== Serine/threonine-protein phosphatase (5571745) in Aedes aegypti ==

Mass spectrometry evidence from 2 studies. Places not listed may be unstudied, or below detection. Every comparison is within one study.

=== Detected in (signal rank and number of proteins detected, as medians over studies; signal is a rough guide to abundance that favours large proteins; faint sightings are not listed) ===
• Aag-2 cells (Aedes aegypti with Chikungunya virus)	#610 of 1300 (1 study)
• Aag-2 cells	#700 of 1400 (1 study)
• testis (Aedes aegypti with Wolbachia pipientis)	#1300 of 2400 (1 study)

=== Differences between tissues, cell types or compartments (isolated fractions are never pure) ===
• early embryo vs testis, in Aedes aegypti: quantified only in testis (n=3)